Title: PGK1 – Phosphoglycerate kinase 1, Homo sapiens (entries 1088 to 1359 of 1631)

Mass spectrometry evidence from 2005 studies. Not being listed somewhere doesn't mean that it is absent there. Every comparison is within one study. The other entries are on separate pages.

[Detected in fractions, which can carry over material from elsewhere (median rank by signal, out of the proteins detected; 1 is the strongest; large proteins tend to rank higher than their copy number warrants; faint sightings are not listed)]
• fetal cortex cerebroids, cellular CHAPS-soluble fraction; #67 of 2700 (1 study)
• vascular smooth muscle cells, extracellular vesicles; #62 of 2300 (2 studies, 26 to 98)
• HBEC34-KT cells, culture medium; #48 of 1400 (1 study)
• PC-3 cells, extracellular vesicles; #41 of 1000 (3 studies, 16 to 62)
• H1975 cells, culture medium; #45 of 1200 (1 study)
• HS-5 cells, culture medium; #57 of 1900 (1 study)
• blood, depleted of abundant proteins; #35 of 710 (1 study)
• BEAS-2B cells, cytoplasm; #82 of 3800 (1 study)
• pancreatic stellate cells, culture medium; #61 of 2100 (1 study)
• activated naive B cells, cytoplasm; #32 of 560 (1 study)
• hippocampus, lysis buffer extract; #89 of 4300 (1 study)
• prefrontal cortex, large extracellular vesicles; #44 of 1100 (1 study)
• pancreatic cancer stem cells, culture medium; #51 of 1400 (1 study)
• DOK cells, migrasomes; #65 of 2300 (1 study)
• bronchoalveolar lavage fluid, depleted of abundant proteins; #48 of 1200 (2 studies, 24 to 71)
• gastric mucus, mucus; #43 of 970 (1 study)
• podocytes, integrin adhesion complexes; #23 of 280 (1 study)
• brain, sarkosyl-insoluble fraction; #70 of 2500 (1 study)
• iPSC-derived cortical neurons, insoluble fraction; #80 of 3200 (1 study)
• THP-1 macrophages, culture medium; #44 of 970 (3 studies, 44 to 84)
• CD8+ T cell blasts, extracellular vesicles; #12 of 71 (1 study)
• iPSC-derived astrocytes, extracellular vesicles; #91 of 3600 (1 study)
• MIHA cells, extracellular vesicles; #64 of 1800 (1 study)
• PANC-1 cells, extracellular vesicles; #77 of 2500 (1 study)
• skin, cellular extract; #59 of 1500 (1 study)
• MDA-MB-231 cells, perchloric acid-soluble fraction; #36 of 540 (1 study)
• WI-26 fibroblasts, culture medium; #69 of 2000 (1 study)
• H3255 cells, culture medium; #46 of 840 (1 study)
• AC16 cells, extracellular vesicles; #72 of 2000 (1 study)
• amniotic fluid, extracellular vesicles; #93 of 3400 (3 studies, 82 to 120)
• HCC4011 cells, culture medium; #47 of 850 (1 study)
• engineered vascular tissue, ECM-enriched extract (guanidine); #140 of 7800 (1 study)
• HUVEC, extracellular matrix deposit; #67 of 1700 (1 study)
• cancer-associated fibroblasts, culture medium; #78 of 2300 (2 studies, 70 to 86)
• BxPC-3 cells, extracellular vesicles (Homo sapiens with Rattus norvegicus); #51 of 960 (1 study)
• lens, urea-insoluble fraction; #33 of 400 (1 study)
• MOLM-13 cells, mitochondria; #76 of 2100 (1 study)
• regulatory T cells, extracellular vesicles; #49 of 840 (1 study)
• MDA-MB-231 cells, extracellular vesicles; #59 of 1200 (9 studies, middle half 28 to 94)
• HEK293T cells, microsomes; #140 of 6400 (1 study)
• substantia nigra pars compacta, neuromelanin granules; #59 of 1200 (1 study)
• A549 cells, cytosol (Homo sapiens with Influenza A virus); #27 of 240 (1 study)
• HCT116 cells, extracellular vesicles; #61 of 1200 (2 studies, 51 to 71)
• platelets, secretome; #76 of 1900 (1 study)
• fibroblasts, virions (human cytomegalovirus with Homo sapiens); #35 of 400 (1 study)
• C91/PL cells, virions (Homo sapiens with Human T-lymphotropic virus 1); #81 of 2100 (1 study)
• HIPEC cells, extracellular vesicles (Homo sapiens with Human betaherpesvirus 5); #85 of 2300 (1 study)
• bronchial epithelial cells, apical secretome; #40 of 500 (1 study)
• Man-13 embryonic stem cells, culture medium; #86 of 2300 (1 study)
• iPSC-derived astrocytes, extracellular vesicles (Homo sapiens with JC polyomavirus); #110 of 3600 (1 study)
• neutrophils, neutrophil extracellular traps; #36 of 400 (2 studies, 21 to 51)
• kidney organoids, cellular fraction; #120 of 4100 (1 study)
• BLaER1 cells, chromatin; #130 of 4800 (1 study)
• spinal microtissues, culture medium; #53 of 830 (1 study)
• glioma cells, extracellular vesicles; #58 of 980 (1 study)
• HEK293T cells, FUS droplets; #91 of 2400 (1 study)
• breast cancer bone metastatic cells, Dact1 condensates; #62 of 1100 (1 study)
• KBM-7 cells, chromatin; #110 of 3200 (1 study)
• SK-N-BE(2)-C cells, plasma membrane; #140 of 4900 (1 study)
• cerebral organoids, extracellular vesicles; #70 of 1300 (1 study)
• foreskin fibroblasts, cytoplasm; #150 of 5900 (1 study)
• HIPEC cells, extracellular vesicles; #95 of 2200 (1 study)
• NBL-S cells, plasma membrane; #140 of 4800 (1 study)
• primary NK cells, extracellular vesicles; #84 of 1700 (1 study)
• virions (Human betaherpesvirus 5 with Homo sapiens); #97 of 2300 (2 studies, 84 to 110)
• aorta, anion exchange late peak; #70 of 1200 (1 study)
• MCF7 cells, nucleus; #64 of 980 (1 study)
• colorectal cancer organoids, culture medium; #120 of 3700 (1 study)
• T cells, extracellular vesicles; #49 of 560 (1 study)
• dental pulp stem cells, culture medium; #100 of 2300 (1 study)
• H2228 cells, culture medium; #77 of 1300 (1 study)
• intestinal organoids, culture medium; #21 of 92 (1 study)
• L363 cells, cell surface; #120 of 3000 (1 study)
• CD8+ T cells, extracellular vesicles; #53 of 580 (1 study)
• MCF7 cells, extracellular vesicles; #99 of 2000 (5 studies, 57 to 300)
• HepG2 cells, culture medium; #75 of 1100 (1 study)
• kidney organoids, extracellular matrix; #130 of 3500 (1 study)
• BT-549 cells, extracellular vesicles; #24 of 110 (1 study)
• NCI-H358 cells in decellularized lung scaffold, extracellular matrix extract (Homo sapiens with Rattus norvegicus); #120 of 3000 (1 study)
• glomerulus, cellular fraction; #110 of 2300 (1 study)
• HEK293 cells, nucleoplasm; #140 of 3700 (2 studies, 81 to 200)
• NB-EBC1 cells, plasma membrane; #160 of 5000 (1 study)
• MCF10A cells, extracellular vesicles; #68 of 820 (4 studies, 32 to 130)
• wound fluid, peptide fraction (<30 kDa filtrate); #69 of 840 (1 study)
• platelets, extracellular vesicles; #68 of 810 (1 study)
• H1299 cells, extracellular vesicles; #62 of 640 (1 study)
• aorta, whole extract; #86 of 1200 (1 study)
• 16HBE14o- cells, extracellular vesicles; #71 of 830 (1 study)
• ASC52telo cells, extracellular vesicles; #150 of 3700 (1 study)
• ARPE-19 cells, extracellular vesicles; #100 of 1700 (1 study)
• pancreatic cancer cell lines, nucleus; #130 of 2800 (1 study)
• granulosa cells, culture medium; #23 of 85 (1 study)
• stomach, ultrafiltrate below 10 kDa; #100 of 1700 (1 study)
• primary hepatocytes, culture medium; #77 of 870 (1 study)
• hippocampus, RIPA buffer extract; #170 of 4200 (1 study)
• 16HBE14o- cells, microvesicles (Homo sapiens with Mycobacteroides abscessus); #180 of 4500 (1 study)
• umbilical vein endothelial cells, mitochondria (Homo sapiens with Acinetobacter baumannii); #130 of 2600 (1 study)
• iPSC-derived motor neurons, synaptosomes; #150 of 3300 (1 study)
• blood vessel organoids, secretome; #61 of 510 (1 study)
• myotubes, culture medium; #140 of 2500 (1 study)
• K562 cells, extracellular vesicles; #110 of 1700 (2 studies, 58 to 170)
• dermis, salt-extractable matrix; #69 of 640 (1 study)
• T128 cells, cell surface; #140 of 2800 (1 study)
• A3.01 cells, extracellular vesicles; #77 of 770 (1 study)
• brain, extracellular matrix; #98 of 1200 (1 study)
• liver, S9 fraction; #82 of 850 (1 study)
• placenta, culture medium; #54 of 360 (1 study)
• articular cartilage explants, culture medium; #61 of 460 (1 study)
• neuroblastoma tumoroids, culture medium; #100 of 1200 (1 study)
• DiFi cells, extracellular nanoparticles; #100 of 1300 (1 study)
• mesenchymal stromal cells, extracellular vesicles; #140 of 2200 (1 study)
• appendix, lysosome-enriched fraction; #140 of 2100 (1 study)
• HUVEC, extracellular vesicles (Homo sapiens with Zika virus); #75 of 660 (1 study)
• KU812 cells, RNA-binding proteome; #110 of 1400 (1 study)
• MDA-MB-231 cells, membranes; #190 of 4300 (1 study)
• amniotic epithelial cells, culture medium; #88 of 890 (1 study)
• bone marrow mesenchymal stem cells, culture medium; #82 of 760 (2 studies, 62 to 100)
• SH-SY5Y cells, extracellular neuromelanin-like granules; #130 of 1900 (1 study)
• hTERT-RPE1 cells, culture medium; #69 of 540 (1 study)
• metastatic melanoma tissue, extracellular vesicles; #230 of 6000 (1 study)
• T24 cells, extracellular matrix; #90 of 880 (1 study)
• bone marrow mesenchymal stromal cells, culture medium; #100 of 1100 (2 studies, 86 to 120)
• wound fluid, peptides below 30 kDa; #33 of 110 (1 study)
• amniotic mesenchymal stem cells, culture medium; #98 of 970 (1 study)
• saliva, extracellular vesicles; #110 of 1100 (1 study)
• AGS cells, extracellular vesicles (Homo sapiens with Helicobacter pylori); #130 of 1600 (1 study)
• NB-19 cells, culture medium; #88 of 750 (1 study)
• HEK293T cells, extracellular vesicles; #160 of 2300 (4 studies, 81 to 210)
• K562 cells, SMA-resistant membranes; #86 of 710 (1 study)
• urine, extracellular vesicles; #110 of 1100 (11 studies, middle half 57 to 160)
• endothelial cells, soluble fraction; #76 of 530 (1 study)
• stem cells from human exfoliated deciduous teeth, culture medium; #150 of 2100 (1 study)
• tumoroids, culture medium; #92 of 760 (1 study)
• H1650 cells, culture medium; #90 of 730 (1 study)
• 16HBE14o- cells, microvesicles; #210 of 3800 (1 study)
• NGP cells, plasma membrane; #250 of 5500 (1 study)
• spinal cord, insoluble fraction; #88 of 690 (1 study)
• middle frontal gyrus, membranes; #140 of 1700 (1 study)
• omentum, extracellular matrix; #92 of 730 (1 study)
• MCF-7 cells, culture medium; #82 of 580 (1 study)
• medulloblastoma cell lines, extracellular vesicles; #46 of 180 (1 study)
• HCT116 cells, membranes; #190 of 3100 (2 studies, 160 to 220)
• SH-SY5Y cells, plasma membrane; #230 of 4600 (1 study)
• carotid atherosclerotic plaque, extracellular vesicles; #110 of 980 (2 studies, 100 to 120)
• aorta, anion exchange early peak; #120 of 1200 (1 study)
• H69AR cells, membranes; #100 of 830 (1 study)
• SW1573 cells, culture medium; #110 of 970 (1 study)
• NALM-6 cells, SMA-resistant membranes; #84 of 580 (1 study)
• aortic valve, extracellular vesicles; #100 of 900 (1 study)
• SK-MEL-147 cells, extracellular vesicles; #79 of 500 (1 study)
• N/TERT keratinocytes, culture medium; #97 of 740 (1 study)
• breast adipose tissue, extracellular vesicles; #170 of 2300 (1 study)
• mesenchymal progenitors, culture medium; #49 of 190 (1 study)
• natural killer cells, extracellular vesicles; #96 of 700 (1 study)
• prefrontal cortex, small extracellular vesicles; #82 of 510 (1 study)
• U2OS cells, mitochondrial membranes; #220 of 3600 (1 study)
• neuroblastoma xenograft, plasma membrane; #240 of 4300 (1 study)
• Kelly cells, culture medium; #98 of 690 (1 study)
• K562 cells, lysosomal insoluble fraction; #220 of 3600 (1 study)
• MT-2 cells, culture medium (Homo sapiens with human T-lymphotropic virus 1); #110 of 830 (1 study)
• salivary pellicle, 3-min pellicle; #72 of 350 (1 study)
• NCCIT cells, membranes; #220 of 3400 (1 study)
• endometrial tumor, extracellular vesicles; #120 of 900 (1 study)
• MT-2 cells, extracellular vesicles (Homo sapiens with human T-lymphotropic virus 1); #94 of 570 (1 study)
• Huh7 cells, culture medium; #150 of 1400 (1 study)
• HEK293T cells, lysosomes; #210 of 2700 (1 study)
• trophectoderm stem cells, nanovesicles; #180 of 2100 (1 study)
• leukocyte- and platelet-rich fibrin, culture medium; #120 of 900 (1 study)
• NLF cells, plasma membrane; #270 of 4300 (1 study)
• adipose-derived mesenchymal stromal cells, culture medium; #120 of 880 (3 studies, 110 to 160)
• IMR-90 cells, soluble fraction; #350 of 7100 (1 study)
• U251 cells, culture medium; #59 of 200 (1 study)
• fibroblasts, mitochondria-enriched membranes; #230 of 3100 (1 study)
• brain microvascular endothelial cells, extracellular vesicles (Homo sapiens with Escherichia coli); #140 of 1200 (1 study)
• frontal cortex, sarkosyl-insoluble fraction; #160 of 1400 (2 studies, 140 to 180)
• keratinocytes, culture medium; #160 of 1400 (2 studies, 71 to 250)
• liver, RIPA-soluble fraction; #200 of 2200 (1 study)
• iPSC-derived cardiac fibroblast matrix, decellularized extracellular matrix; #320 of 5700 (1 study)
• HAP1 cells, mitochondria; #230 of 2700 (1 study)
• hemodialysis filter membrane eluate, eluate; #140 of 1000 (1 study)
• adipocytes, culture medium; #170 of 1600 (1 study)
• retinal pigment epithelium, mitochondria-enriched fraction; #280 of 4100 (1 study)
• IMR-90 cells, insoluble fraction; #380 of 7300 (1 study)
• HCT116 cells, nucleus; #260 of 3500 (3 studies, 140 to 640)
• NCI-H358 tumoroids, extracellular matrix extract; #220 of 2500 (1 study)
• HPDE6-C7 cells, cell-derived extracellular matrix; #110 of 570 (1 study)
• lung, insoluble fraction; #160 of 1400 (1 study)
• stomach, ultrafiltrate fraction (<10 kDa); #93 of 410 (1 study)
• trophectoderm stem cells, cell surface; #140 of 1000 (1 study)
• substantia nigra, neuromelanin granules; #190 of 1800 (1 study)
• MM.1S cells, cell surface; #250 of 2900 (1 study)
• U2OS cells, nucleus; #260 of 3100 (1 study)
• HL-60 cells, nucleus; #180 of 1600 (2 studies, 110 to 260)
• AGS cells, extracellular vesicles; #180 of 1400 (1 study)
• salivary pellicle, pellicle; #100 of 450 (1 study)
• mesenchymal stem cells, culture medium; #150 of 950 (1 study)
• ascites, extracellular vesicles; #190 of 1600 (2 studies, 150 to 240)
• breast, extracellular matrix; #110 of 540 (1 study)
• CD14+ monocytes, cell surface; #110 of 500 (1 study)
• K562 cells, mitochondria; #270 of 3100 (1 study)
• brain microvascular endothelial cells, extracellular vesicles; #190 of 1500 (3 studies, 54 to 240)
• HEK293 cells, nucleus; #170 of 1200 (1 study)
• vascular smooth muscle cells, extracellular matrix; #110 of 480 (1 study)
• HEK293 cells, extracellular vesicles; #140 of 770 (1 study)
• placental mesenchymal stromal cells, extracellular vesicles; #150 of 880 (1 study)
• kidney tubulointerstitium, cellular fraction; #230 of 2000 (1 study)
• HCA2 fibroblasts, cytosol; #89 of 300 (1 study)
• fibroblasts, nucleus; #420 of 6600 (1 study)
• plasma cells, cell surface; #310 of 3500 (1 study)
• Huh7 cells, cytoplasm; #400 of 5700 (1 study)
• fibroblasts, nucleus (Homo sapiens with Murine respirovirus); #430 of 6600 (1 study)
• cancer-associated myofibroblasts, culture medium; #170 of 1000 (1 study)
• RPE1 cells, DNA-protein cross-links; #250 of 2200 (1 study)
• H1299 cells, nuclear inclusions; #310 of 3300 (1 study)
• UM-UC-3 cells, extracellular matrix; #140 of 650 (1 study)
• dermal fibroblasts, extracellular matrix; #200 of 1400 (1 study)
• U2OS cells, mitochondria-enriched membranes; #340 of 3900 (1 study)
• skin, amyloid fibril extract; #240 of 1900 (1 study)
• cardiac progenitor cells, extracellular vesicles; #170 of 960 (2 studies, 140 to 210)
• IMR-5 cells, plasma membrane; #370 of 4500 (1 study)
• ARPE-19 cells, early endosomes; #280 of 2600 (1 study)
• cingulate gyrus, sarkosyl-insoluble fraction; #190 of 1100 (1 study)
• Ewing sarcoma xenograft tumors, plasma membrane (Homo sapiens with Mus musculus); #240 of 1800 (1 study)
• induced pluripotent stem cells, mitochondria-enriched membranes; #330 of 3300 (1 study)
• atherosclerotic plaque, culture medium; #120 of 470 (1 study)
• liver, RIPA-insoluble fraction; #230 of 1600 (1 study)
• skeletal muscle, mitochondria-enriched fraction; #200 of 1100 (1 study)
• CD138+ myeloma plasma cells, cell surface; #140 of 510 (1 study)
• HEK293F cells, sucrose cushion pellet; #270 of 2000 (1 study)
• fibroblasts, culture medium; #140 of 510 (2 studies, 94 to 180)
• bone marrow, extracellular vesicles; #190 of 950 (1 study)
• HAP1 cells, nucleus; #280 of 2100 (1 study)
• SK-OV-3 cells, extracellular vesicles; #220 of 1200 (1 study)
• liver, low-speed pellet; #380 of 3600 (1 study)
• IMR-90 cells, lysosomes; #230 of 1300 (1 study)
• caudate nucleus, extracellular vesicles; #180 of 840 (1 study)
• keratinocytes, integrin adhesion complexes; #250 of 1500 (1 study)
• liver, microsomes; #410 of 3800 (1 study)
• K562 cells, mitochondria insoluble fraction; #350 of 2700 (1 study)
• MRC-5 cells, extracellular vesicles; #200 of 860 (2 studies, 160 to 240)
• fetal cortex cerebroids, soluble ECM fraction; #370 of 2800 (1 study)
• blood plasma, extracellular vesicles; #220 of 930 (5 studies, 180 to 630)
• TOM-1 cells, cell surface; #340 of 2300 (1 study)
• RPMI 8226 cells, cell surface; #390 of 2900 (2 studies, 360 to 410)
• AMO-1 cells, cell surface; #370 of 2600 (3 studies, 64 to 790)
• RL95-2 cells, extracellular vesicles; #280 of 1400 (1 study)
• fibroblasts, mitochondria; #360 of 2300 (1 study)
• BEAS-2B cells, nucleus; #450 of 3600 (1 study)
• prefrontal cortex, extracellular vesicles; #220 of 820 (1 study)
• blood serum, depleted of abundant proteins; #250 of 1000 (2 studies, 240 to 250)
• Caco-2 cells, membranes; #400 of 2600 (1 study)
• aortic valve, core matrisome extract; #210 of 740 (1 study)
• substantia nigra, synaptosomes; #250 of 1100 (1 study)
• HEK293 cells, mitochondria; #440 of 3100 (6 studies, 200 to 700)
• cerebrospinal fluid, bead-enriched fraction; #230 of 880 (1 study)
• PC-3 cells, membranes; #530 of 4600 (1 study)
• glioblastoma cells, mitochondria-associated membranes; #690 of 7500 (1 study)
• Kelly cells, plasma membrane; #460 of 3400 (1 study)
• umbilical vein endothelial cells, mitochondria; #440 of 2900 (1 study)
• kidney tubulointerstitium, extracellular matrix-enriched fraction; #320 of 1500 (1 study)
• SH-SY5Y cells, mitochondria; #440 of 3000 (1 study)
• breast fibroblasts, extracellular vesicles; #350 of 1900 (1 study)
• SK-N-AS cells, plasma membrane; #550 of 4400 (1 study)
• OE21 cells, culture medium; #290 of 1200 (1 study)
• P493-6 cells, membranes; #440 of 2700 (1 study)
• blood plasma, depleted of abundant proteins; #360 of 1600 (7 studies, 120 to 460)
• amniotic fluid, depleted of abundant proteins (Homo sapiens with Human cytomegalovirus); #280 of 960 (1 study)
• A549 cells, late endosomes (Homo sapiens with Influenza A virus); #760 of 7200 (1 study)
• MDA-MB-231 cells, nucleus; #620 of 4600 (1 study)
• myoblasts, membranes; #500 of 3000 (1 study)
• BV-173 cells, cell surface; #460 of 2500 (1 study)
• SEM cells, cell surface; #450 of 2400 (1 study)